== Usf1 – Upstream stimulatory factor 1 in Mus musculus ==

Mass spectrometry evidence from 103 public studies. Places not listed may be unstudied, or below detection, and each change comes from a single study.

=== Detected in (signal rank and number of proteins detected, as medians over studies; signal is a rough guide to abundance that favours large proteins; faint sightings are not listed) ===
MIN6 cells; #720 of 8300 (1 study)
hepatoma cells; #2400 of 8600 (1 study)
liver-recruited macrophages; #1800 of 4600 (1 study)
activated splenocytes; #2100 of 5000 (1 study)
blood basophils; #1800 of 3700 (1 study)
microglia; #2500 of 6300 (7 studies, 1500 to 4600)
hematopoietic progenitor cells; #2700 of 6600 (1 study)
striatum; #3100 of 7800 (1 study)
mini-oocytes; #2800 of 6000 (1 study)
marginal zone B cells; #2600 of 4900 (1 study)
splenic marginal zone B cells; #2600 of 4900 (1 study)
naive CD4+ T cells; #2400 of 4200 (2 studies, 2300 to 2500)
astrocytes; #3000 of 6200 (1 study)
pluripotent stem cells; #3200 of 7000 (1 study)
glomerulus; #3300 of 7400 (2 studies, 2200 to 4500)
immortalized bone marrow-derived macrophages; #2900 of 5700 (2 studies, 2000 to 3800)
cortical neurons; #3200 of 6900 (1 study)
embryonic stem cells; #3000 of 5900 (12 studies, middle half 2500 to 4100)
blastocyst; #2600 of 4200 (1 study)
bone marrow pro/pre-B cells; #2600 of 4200 (1 study)
bone marrow-derived macrophages; #3500 of 7200 (2 studies, 1900 to 5100)
splenic red pulp macrophages; #3300 of 6400 (1 study)
IMG microglial cells; #3700 of 7700 (2 studies, 3300 to 4100)
peritoneal macrophages; #3500 of 6800 (1 study)
intestine; #3800 of 7800 (2 studies, 3100 to 4500)
thymus; #3900 of 8000 (1 study)
skeletal muscle; #3800 of 7500 (2 studies, 3500 to 4100)
B cells; #3400 of 6000 (1 study)
mIMCD3 cells; #3200 of 5400 (1 study)
neocortex; #3200 of 5100 (1 study)
spinal cord stem cell cultures; #3100 of 4900 (1 study)
CD4+ T cells; #3500 of 6100 (3 studies, 3100 to 3800)
spleen; #4000 of 7900 (4 studies, 2700 to 4700)
cortical GFP-negative cells; #3100 of 4700 (1 study)
blood progenitor cells; #4100 of 8300 (1 study)
ovary; #4100 of 7900 (1 study)
embryo head; #4000 of 7400 (1 study)
AML cells; #3500 of 5600 (1 study)
retinal progenitor cells; #3200 of 4700 (1 study)
J774A.1 cells; #3600 of 5900 (1 study)
γδT17 cells; #3700 of 6100 (1 study)
mast cells; #4000 of 6600 (1 study)
testis; #4800 of 9600 (2 studies, 4500 to 5100)
kidney glomerulus; #4700 of 8800 (1 study)
pancreatic cancer cells; #4200 of 7100 (1 study)
cardiac outflow tract; #3900 of 6200 (1 study)
MH22a cells; #4000 of 6300 (1 study)
liver; #4200 of 6800 (6 studies, 830 to 5600)
retina; #4200 of 6900 (2 studies, 4100 to 4400)
glomeruli; #5100 of 9700 (1 study)
T cells; #4200 of 6800 (2 studies, 3700 to 4800)
lung; #4700 of 7900 (3 studies, 4500 to 5200)
cytotoxic T cells; #4400 of 6800 (2 studies, 4300 to 4400)
RAW264.7 cells; #4200 of 6200 (1 study)
CD8+ T cells; #4600 of 7100 (4 studies, 3800 to 4800)
podocytes; #4800 of 7400 (1 study)
muscle stem cells; #4600 of 6900 (1 study)
intestinal epithelial cells; #4700 of 7300 (1 study)
somites; #5000 of 7800 (1 study)
ML-1 cells; #4700 of 7000 (1 study)
lymph node T cells; #4700 of 7000 (1 study)
posterior presomitic mesoderm; #5000 of 7800 (1 study)
anterior presomitic mesoderm; #5200 of 7500 (1 study)
pancreas; #5400 of 7900 (1 study)
thalamus; #5800 of 8800 (1 study)
spinal cord macrophages; #5700 of 8400 (1 study)

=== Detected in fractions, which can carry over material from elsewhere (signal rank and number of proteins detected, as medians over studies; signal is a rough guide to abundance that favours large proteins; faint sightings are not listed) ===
embryonic stem cells, nucleus; #1200 of 6700 (1 study)
bone marrow, membranes; #2200 of 8900 (1 study)

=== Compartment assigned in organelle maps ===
nuclear chromatin; E14TG2a cells
chromatin; E14TG2a cells

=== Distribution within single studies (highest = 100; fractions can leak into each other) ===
microglia 100, BV-2 cells 5, cultured microglia 4
fractions of neural stem cells: nucleus 100, whole 76, cytosol 42

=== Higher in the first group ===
midostaurin (100 nM, 24 h) vs untreated [subcellular fractions of mouse Ba/F3 cells expressing FLT3-ITD in the juxtamembrane domain]: 1.9x (n=3)
blastocyst vs full-grown oocyte [blastocysts from C57BL/6J female x PWK/PhJ male mice, cultured in vitro from 8-cell embryos vs full-grown oocytes of C57BL/6J female mice]: quantified only in Blastocyst (n=2)
48 h of epiblast-like cell induction vs untreated [mouse embryonic stem cells (E14TG2a) differentiated towards epiblast-like cells]: 2.4x (n=4)
2i + LIF medium vs serum + LIF medium [chromatin purified by SPACE from 46C mouse embryonic stem cells]: 1.5x (n=2)
epiblast-like cells (48 h differentiation) vs naive embryonic stem cells, both wild type [epiblast-like cells differentiated for 48 h from mouse J1 embryonic stem cells vs naive mouse J1 embryonic stem cells cultured in 2i/LIF]: 1.6x (n=3)
48 h vs 0 h [mouse embryonic stem cell-derived gastruloids]: 3.1x (n=3)
wild-type Citrobacter rodentium infection vs uninfected [intestinal epithelial cells isolated from the colon of mice]: 1.4x (n=2)
poly(I:C) (10 µg/ml, 24 h) vs untrained [macrophages differentiated in culture from mouse Hoxb8 progenitors with M-CSF]: 1.6x (n=4)

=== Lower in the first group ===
LPS + IL-4 stimulation vs naive [primary B cells from mouse lymph nodes, activated in culture]: 3x (n=3)
activated vs naive [primary B cells from mouse lymph nodes]: 2.4x (n=3)
LPS and IL-4 (24 h) vs naive [CD19+ B cells sorted from lymph nodes of adult C57BL/6 mice]: 2.1x (n=3)
anti-CD40 + IL-4 (40 h) vs naive [B cells purified from lymph nodes of adult C57BL/6 mice]: 2x (n=3)
anti-IgM (40 h) vs naive [B cells purified from lymph nodes of adult C57BL/6 mice]: 2.9x (n=3)
anti-IgM + anti-CD40 (40 h) vs naive [B cells purified from lymph nodes of adult C57BL/6 mice]: 2.5x (n=3)
anti-IgM + anti-CD40 + IL-4 (40 h) vs naive [B cells purified from lymph nodes of adult C57BL/6 mice]: 2.6x (n=3)
anti-IgM + IL-4 (40 h) vs naive [B cells purified from lymph nodes of adult C57BL/6 mice]: 2.6x (n=3)
leukemia with heterozygous mutant IL7R vs control pro/pre-B cells [sorted CD45-intermediate B220-intermediate IgM-negative pro- and pre-B cell precursors from bone marrow of mice]: 1.8x (n=3)
leukemia with homozygous mutant IL7R vs control pro/pre-B cells [sorted CD45-intermediate B220-intermediate IgM-negative pro- and pre-B cell precursors from bone marrow of mice]: 2x (n=3)
Elp3 knockout vs control, both with 50 nM rapamycin [mouse EPP2 pancreatic cancer cells with doxycycline-induced Cas9]: 1.6x (n=5)
4 weeks vs 1 week of age [kidney of C57BL/6J mice]: 1.9x (n=10)
beta-cell Vps41 knockout vs floxed control [pancreatic islets of female mice]: 2.6x (n=3)

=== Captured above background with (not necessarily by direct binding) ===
wild-type Emu enhancer bait vs Emu enhancer with reversed CORE sequence bait [DNA pull-downs from nuclear extracts of mouse 38B9 pre-B lymphoma cells]: 7.3x (n=6)
HA-IKZF1 wild-type pull-down vs control cells pull-down [anti-HA pull-downs from mouse B3 pre-B cells]: quantified only in IKZF1 wild type (n=3)
TRF2 ChIP vs IgG ChIP [ChIP pull-downs of crosslinked chromatin from mouse R1E embryonic stem cells]: quantified only in TRF2 ChIP (n=4)
double-stranded ISD vs single-stranded ISD DNA [nucleic acid affinity pull-downs from lysates of mouse RAW 264.7 macrophages]: quantified only in dsISD DNA (n=4)

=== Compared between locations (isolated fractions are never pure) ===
nucleus vs cytosol [mouse neural stem cells]: 2.4x higher (n=4)